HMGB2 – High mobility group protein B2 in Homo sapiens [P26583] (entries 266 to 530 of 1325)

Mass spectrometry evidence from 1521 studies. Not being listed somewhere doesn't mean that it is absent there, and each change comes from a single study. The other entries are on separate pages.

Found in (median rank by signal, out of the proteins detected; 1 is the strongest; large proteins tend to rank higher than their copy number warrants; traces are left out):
SK-MEL-239 cells: no. 420 of 4700 (1 study)
Caco-2 cells (Homo sapiens with Severe acute respiratory syndrome coronavirus 2): no. 440 of 5100 (4 studies, 200 to 990)
HSMM-C3 cells: no. 400 of 4100 (1 study)
oral squamous cell carcinoma: no. 420 of 4600 (1 study)
SK-MEL-2 cells: no. 500 of 6600 (1 study)
H1975 cells: no. 340 of 3000 (1 study)
A549-ACE2 cells (Homo sapiens with Severe acute respiratory syndrome-related coronavirus): no. 470 of 5700 (1 study)
MUTZ-3 cells: no. 400 of 4200 (1 study)
H1688 cells: no. 290 of 2200 (1 study)
AsPC-1 cells: no. 400 of 4000 (3 studies, 320 to 1800)
neuroblastoma cells: no. 250 of 1600 (3 studies)
MKN45 cells: no. 310 of 2400 (1 study)
SeAx cells: no. 380 of 3500 (1 study)
SKOV3-IP1 cells: no. 510 of 6300 (1 study)
dermal lymphatic endothelial cells: no. 440 of 4600 (1 study)
92-1 cells: no. 350 of 2900 (1 study)
Huh7 cells: no. 550 of 7000 (12 studies, middle half 430 to 760)
C-28/I2 cells: no. 400 of 3800 (1 study)
lateral ganglionic eminence: no. 180 of 770 (1 study)
giant cell tumor of bone cells: no. 560 of 7000 (1 study)
LGG275 astrocytoma cells: no. 480 of 5300 (1 study)
1321N1 cells: no. 700 of 11000 (1 study)
SaOS-2 cells: no. 560 of 7000 (1 study)
A375 cells: no. 510 of 5800 (15 studies, middle half 340 to 870)
iPSC-derived microglia: no. 470 of 4800 (4 studies, 52 to 1800)
HepAD38 cells: no. 450 of 4400 (1 study)
PSN1 cells: no. 640 of 8900 (1 study)
bone marrow stromal stem cells: no. 410 of 3700 (1 study)
HepG2 cells: no. 530 of 6000 (20 studies, middle half 390 to 760)
bone marrow plasma cells: no. 480 of 4900 (2 studies, 430 to 540)
embryonic stem cells: no. 580 of 7100 (6 studies, 200 to 1500)
D283 Med cells: no. 680 of 9600 (1 study)
lung adenocarcinoma cells: no. 580 of 7100 (2 studies, 380 to 780)
induced pluripotent stem cells: no. 580 of 7000 (20 studies, middle half 410 to 760)
breast cell lines: no. 340 of 2300 (1 study)
Flp-In 293 cells: no. 610 of 7700 (1 study)
Burkitt lymphoma tumor: no. 490 of 4900 (1 study)
pericytes: no. 570 of 6500 (1 study)
Caco-2 cells: no. 500 of 4900 (6 studies, 220 to 820)
MCF7 cells: no. 450 of 4000 (37 studies, middle half 230 to 860)
KM12L4a cells: no. 540 of 5600 (1 study)
RH36 cells: no. 470 of 4300 (1 study)
NUGC-4 cells: no. 350 of 2300 (1 study)
EA.hy926 cells: no. 640 of 7900 (2 studies, 570 to 720)
colorectal tumor: no. 460 of 4000 (5 studies, 380 to 1000)
BJ-5ta cells: no. 580 of 6400 (1 study)
skull: no. 470 of 4200 (2 studies, 140 to 810)
KBM-7 cells: no. 640 of 7500 (1 study)
NCI-H1975 cells: no. 540 of 5500 (2 studies, 300 to 790)
drain fluid: no. 280 of 1500 (1 study)
pancreatic cancer cells: no. 580 of 6300 (3 studies, 170 to 1000)
blastocyst: no. 560 of 5800 (1 study)
neural retina: no. 210 of 810 (1 study)
umbilical vein endothelial cells: no. 480 of 4100 (6 studies, 360 to 970)
cancer cell lines: no. 620 of 6900 (2 studies, 240 to 1000)
SK-HEP-1 cells: no. 450 of 3600 (1 study)
HPAF-II cells: no. 390 of 2700 (3 studies, 140 to 440)
white blood cells: no. 350 of 2100 (2 studies, 320 to 370)
MIA PaCa-2 cells: no. 540 of 5200 (12 studies, middle half 440 to 840)
NCI-H2030 cells: no. 570 of 5600 (2 studies, 540 to 600)
Ewing sarcoma xenograft tumors (Homo sapiens with Mus musculus): no. 570 of 5600 (1 study)
iPSC-derived cardioids: no. 520 of 4600 (1 study)
Huh7 cells (Homo sapiens with MERS coronavirus): no. 640 of 6900 (1 study)
low-grade serous ovarian carcinoma cell lines: no. 570 of 5500 (1 study)
C1R cells: no. 360 of 2200 (1 study)
TEX cells: no. 640 of 6800 (1 study)
Panc-1 cells: no. 580 of 5600 (8 studies, middle half 380 to 930)
pancreatic stellate cells: no. 400 of 2600 (2 studies, 110 to 690)
surgical drain fluid: no. 320 of 1700 (1 study)
monocyte-derived mature dendritic cells (Homo sapiens with Human alphaherpesvirus 2): no. 490 of 3900 (1 study)
colon organoids: no. 450 of 3300 (3 studies, 190 to 1100)
H1299 cells: no. 670 of 7300 (3 studies, 600 to 710)
prostate cancer cells: no. 730 of 8400 (2 studies, 500 to 950)
MDA-MB-468 cells: no. 600 of 5600 (5 studies, 370 to 2200)
hCMEC/D3 cells: no. 600 of 5500 (2 studies, 340 to 860)
HFF-1 cells: no. 550 of 4700 (4 studies, 320 to 700)
melanoma tumor: no. 420 of 2700 (1 study)
iPSC-derived midbrain dopaminergic neurons: no. 670 of 6800 (2 studies, 200 to 1100)
medial ganglionic eminence: no. 220 of 760 (1 study)
DAOY cells: no. 630 of 5900 (2 studies, 210 to 1000)
2102Ep cells: no. 460 of 3200 (1 study)
QH cells: no. 480 of 3500 (1 study)
iPSC-derived neural cells: no. 740 of 8300 (1 study)
mammary epithelial and breast cancer cell lines: no. 540 of 4300 (1 study)
786-O cells: no. 380 of 2200 (1 study)
iPSC-derived cardiac cells: no. 680 of 6800 (1 study)
iPSC-derived neuronal cells: no. 720 of 7600 (1 study)
iPSC-derived neural stem cells (Homo sapiens with Dengue virus): no. 320 of 1500 (1 study)
BEAS-2B cells: no. 420 of 2500 (3 studies, 180 to 640)
ileum: no. 500 of 3500 (1 study)
tumor interstitial fluid: no. 310 of 1400 (2 studies, 260 to 360)
KGN cells: no. 540 of 4100 (3 studies, 520 to 630)
H1944 cells: no. 430 of 2700 (1 study)
midbrain organoids: no. 560 of 4400 (2 studies, 550 to 560)
monocyte-derived mature dendritic cells: no. 520 of 3900 (1 study)
GSC456 glioblastoma stem cells: no. 700 of 7000 (1 study)
colon: no. 510 of 3500 (10 studies, middle half 380 to 640)
ECRF24 cells: no. 490 of 3300 (1 study)
T24 cells: no. 570 of 4400 (4 studies, 190 to 2000)
OCI-Ly1 cells: no. 770 of 7900 (1 study)
lung: no. 460 of 2900 (10 studies, middle half 350 to 560)
gingival crevicular fluid: no. 260 of 880 (1 study)
hTERT RPE-1 cells: no. 770 of 7800 (2 studies, 410 to 1100)
GP2d cells: no. 680 of 6200 (1 study)
OMM2.5 cells: no. 500 of 3400 (1 study)
brain endothelial cells: no. 800 of 8500 (1 study)
AGS cells: no. 630 of 5300 (3 studies, 620 to 1100)
U251 cells: no. 650 of 5400 (3 studies, 600 to 700)
astrocytes (Homo sapiens with Human immunodeficiency virus 1 with Severe acute respiratory syndrome coronavirus 2): no. 660 of 5600 (1 study)
SNU-C5 cells (Homo sapiens with Escherichia coli): no. 850 of 9100 (1 study)
mature monocyte-derived dendritic cells (Homo sapiens with human herpesvirus 1): no. 550 of 3800 (1 study)
ACHN cells: no. 520 of 3400 (1 study)
MKN cells: no. 420 of 2200 (1 study)
SUIT-2 cells: no. 430 of 2300 (2 studies, 230 to 630)
saliva (microbial community with Homo sapiens): no. 300 of 1100 (1 study)
placenta: no. 410 of 2100 (2 studies, 400 to 420)
U2OS cells: no. 630 of 4800 (20 studies, middle half 430 to 900)
mature monocyte-derived dendritic cells: no. 560 of 3800 (1 study)
Panc 10.05 cells: no. 670 of 5500 (1 study)
bronchoalveolar lavage fluid: no. 400 of 2000 (3 studies, 120 to 1400)
A549 cells (Homo sapiens with Influenza A virus): no. 760 of 7100 (4 studies, 520 to 1300)
lentoid bodies: no. 850 of 8700 (1 study)
TIG-3 cells: no. 750 of 6700 (1 study)
mammary xenograft tumor (Homo sapiens with Mus musculus): no. 830 of 8100 (1 study)
ARPE-19 cells: no. 740 of 6600 (2 studies, 450 to 1000)
H226 cells: no. 520 of 3100 (1 study)
Calu-3 cells: no. 800 of 7400 (2 studies, 780 to 810)
SK-BR-3 cells: no. 700 of 5600 (3 studies, 450 to 3300)
lung tumor: no. 640 of 4700 (5 studies, 480 to 2400)
JJN-3 cells: no. 860 of 8400 (1 study)
NCI-H929 cells: no. 870 of 8500 (1 study)
choroid plexus organoids: no. 750 of 6300 (1 study)
aortic endothelial cells: no. 740 of 6100 (2 studies, 540 to 940)
lung microvascular endothelial cells: no. 650 of 4600 (1 study)
C3A cells: no. 560 of 3400 (1 study)
liver sinusoidal endothelial cells: no. 790 of 6800 (1 study)
outer foreskin: no. 240 of 600 (1 study)
HK-2 cells: no. 660 of 4600 (2 studies, 610 to 700)
A2780 cells: no. 760 of 6100 (4 studies, 380 to 850)
skin tumor: no. 780 of 6500 (1 study)
melanoma: no. 830 of 7300 (3 studies, 650 to 1400)
MDA-MB-231 cells: no. 630 of 4100 (38 studies, middle half 370 to 760)
iPSC-derived neural stem cells: no. 380 of 1500 (1 study)
iPSC-derived neural stem cells (Homo sapiens with Zika virus): no. 380 of 1500 (1 study)
PC-3 cells: no. 780 of 6400 (9 studies, middle half 610 to 1400)
LUHMES cells: no. 680 of 4700 (2 studies, 550 to 800)
NUGC cells: no. 470 of 2200 (1 study)
monocyte-derived macrophages: no. 650 of 4300 (9 studies, middle half 530 to 870)
Huh7 cells (Homo sapiens with Severe acute respiratory syndrome coronavirus 2): no. 760 of 5900 (2 studies, 530 to 1000)
thyroid: no. 450 of 2000 (2 studies, 440 to 460)
placental villi (Homo sapiens with Zika virus): no. 560 of 3200 (1 study)
DKFZ-BT66 cells: no. 750 of 5700 (1 study)
colorectal adenoma: no. 720 of 5200 (2 studies, 610 to 830)
amniotic fluid cells: no. 520 of 2700 (1 study)
3D intestinal model: no. 330 of 1100 (1 study)
thrombus: no. 420 of 1800 (2 studies, 400 to 440)
mature monocyte-derived dendritic cells (Homo sapiens with human herpesvirus 2): no. 620 of 3800 (1 study)
QBI-293 cells: no. 840 of 7000 (1 study)
NT2-D1 cells: no. 700 of 4800 (1 study)
WPMY-1 cells: no. 560 of 3100 (1 study)
IMR-90 cells: no. 880 of 7500 (1 study)
chronic lymphocytic leukemia cells: no. 630 of 3800 (3 studies, 200 to 1300)
NCI-H1650 cells: no. 590 of 3300 (1 study)
lymph node: no. 460 of 2000 (1 study)
Caki-2 cells: no. 590 of 3300 (1 study)
HFF-1 cells (Homo sapiens with Monkeypox virus): no. 570 of 3000 (1 study)
synovial fibroblasts: no. 660 of 4100 (2 studies, 340 to 970)
inner foreskin: no. 250 of 580 (1 study)
NCI-H1568 cells: no. 870 of 7200 (1 study)
enteroids: no. 820 of 6300 (1 study)
pluripotent stem cells: no. 780 of 5600 (1 study)
HUVEC: no. 820 of 6300 (6 studies, 180 to 3400)
transplanted colon organoids: no. 720 of 4700 (1 study)
C-33 A cells: no. 390 of 1400 (1 study)
HaCaT cells (Homo sapiens with Human alphaherpesvirus 1): no. 800 of 5800 (1 study)
SCC61 cells: no. 600 of 3300 (1 study)
WM-266-4 cells: no. 530 of 2500 (1 study)
cortical organoids: no. 740 of 4800 (5 studies, 130 to 830)
DKFZ-BT40 cells: no. 800 of 5600 (1 study)
podocytes: no. 550 of 2700 (2 studies, 520 to 580)
OECM-1 cells: no. 880 of 6700 (1 study)
MRC-5 cells: no. 740 of 4700 (2 studies, 460 to 1000)
IGROV1 cells: no. 770 of 5200 (1 study)
monocytes (Homo sapiens with Zika virus): no. 580 of 2800 (1 study)
SQ20B cells: no. 620 of 3200 (1 study)
ChiPS4 cells: no. 670 of 3900 (1 study)
glioblastoma stem cells: no. 590 of 2900 (2 studies, 360 to 820)
Hs 578T cells: no. 830 of 5800 (1 study)
kidney stone: no. 220 of 400 (1 study)
pancreatic duct-like organoids: no. 780 of 5200 (2 studies, 470 to 1100)
jejunal enterocytes: no. 860 of 6200 (1 study)
osteosarcoma cells: no. 920 of 7100 (1 study)
lung airway cells: no. 420 of 1500 (1 study)
dorsal subventricular zone: no. 310 of 770 (1 study)
A431/CCKBR cells: no. 660 of 3500 (1 study)
placental villi: no. 630 of 3200 (1 study)
Caki-1 cells: no. 530 of 2300 (2 studies, 520 to 550)
astrocytes (Homo sapiens with Severe acute respiratory syndrome coronavirus 2): no. 830 of 5600 (1 study)
MCF10A cells: no. 840 of 5600 (9 studies, middle half 420 to 1400)
EGI-1 cells: no. 850 of 5800 (1 study)
HFE145 cells: no. 550 of 2400 (1 study)
pancreatic tumor: no. 800 of 5100 (4 studies, 570 to 890)
SNU-C5 cells: no. 1000 of 8000 (1 study)
tonsil: no. 680 of 3600 (2 studies, 260 to 1100)
A549-ACE2 cells: no. 860 of 5700 (3 studies, 490 to 1700)
endothelial colony forming cells: no. 1000 of 8300 (1 study)
LNCaP cells: no. 800 of 5000 (8 studies, middle half 610 to 1000)
SNU-387 cells: no. 910 of 6300 (2 studies, 240 to 1600)
OMM2.3 cells: no. 660 of 3300 (1 study)
HPNE cells: no. 810 of 4900 (1 study)
testis: no. 720 of 3900 (2 studies, 500 to 930)
Huh1 cells: no. 890 of 5900 (2 studies, 320 to 1500)
kidney endothelial cells: no. 1100 of 8500 (1 study)
Calu-3 cells (Homo sapiens with Severe acute respiratory syndrome coronavirus 2): no. 1000 of 7400 (4 studies, 500 to 1800)
cerebral organoids: no. 860 of 5400 (9 studies, middle half 150 to 1100)
RCC4 cells: no. 930 of 6300 (1 study)
neuroepithelial stem cells: no. 660 of 3200 (1 study)
HPDE cells: no. 590 of 2500 (1 study)
A549-ACE2 cells (Homo sapiens with Severe acute respiratory syndrome coronavirus 2): no. 890 of 5700 (3 studies, 430 to 1700)
induced hepatocytes: no. 900 of 5900 (1 study)
HaCaT cells: no. 570 of 2300 (10 studies, middle half 500 to 750)
pancreatic cancer cell lines: no. 700 of 3500 (1 study)
induced neurons: no. 910 of 5900 (5 studies, 420 to 1500)
sputum: no. 450 of 1400 (4 studies, 240 to 1300)
HGEK-16 gingival keratinocytes: no. 670 of 3100 (1 study)
ES-2 cells: no. 840 of 4800 (1 study)
BT-20 cells: no. 930 of 6000 (2 studies, 460 to 1400)
bile duct: no. 360 of 880 (1 study)
A549 cells (Homo sapiens with Simian adenovirus Y25 with Severe acute respiratory syndrome coronavirus 2): no. 970 of 6400 (1 study)
iPS cells: no. 700 of 3400 (5 studies, 300 to 970)
proximal colon: no. 480 of 1600 (1 study)
SiHa cells (Homo sapiens with Human papillomavirus type 16): no. 760 of 3900 (1 study)
A673 cells: no. 940 of 5900 (2 studies, 590 to 1300)
articular chondrocytes: no. 1000 of 7200 (1 study)
keratinocytes: no. 780 of 4100 (6 studies, 460 to 1400)
451Lu cells: no. 770 of 4000 (1 study)
brain microvascular endothelial cells: no. 860 of 4900 (5 studies, 620 to 1000)
microglia: no. 1000 of 7200 (1 study)
sonicate fluid: no. 540 of 1900 (2 studies, 460 to 610)
OV231 cells: no. 1100 of 7200 (1 study)
aortic smooth muscle cells: no. 900 of 5300 (1 study)
BT-549 cells: no. 950 of 5900 (4 studies, 530 to 1900)
bladder cancer cell lines: no. 870 of 4900 (1 study)
T47D cells: no. 810 of 4300 (8 studies, middle half 540 to 1500)
mural thrombus: no. 520 of 1700 (1 study)
breast tumor: no. 690 of 3100 (8 studies, middle half 400 to 970)
esophageal epithelium: no. 620 of 2500 (1 study)
luminal progenitor cells: no. 960 of 5800 (1 study)
striatum: no. 360 of 840 (1 study)
VL-17A cells: no. 980 of 6100 (1 study)
distal colon: no. 500 of 1600 (1 study)
foreskin fibroblasts: no. 690 of 3000 (3 studies, 380 to 1600)
A1847 cells: no. 840 of 4400 (1 study)
A549 cells (Homo sapiens with Severe acute respiratory syndrome coronavirus 2): no. 850 of 4500 (3 studies, 390 to 1100)
endometrium: no. 800 of 4000 (1 study)
dental pulp stem cells: no. 840 of 4400 (1 study)
interventricular septum: no. 940 of 5400 (1 study)
subcutaneous adipose tissue: no. 880 of 4800 (2 studies, 850 to 920)
GAMG cells: no. 1100 of 7000 (2 studies, 800 to 1300)
adipose tissue mast cells: no. 700 of 3000 (1 study)
jejunal mucosa: no. 1000 of 6400 (1 study)
UPMM3 cells: no. 730 of 3200 (1 study)
epidermis of skin equivalent: no. 780 of 3700 (1 study)
skin mast cells: no. 700 of 2900 (1 study)
NIH:OVCAR-3 cells: no. 910 of 4900 (1 study)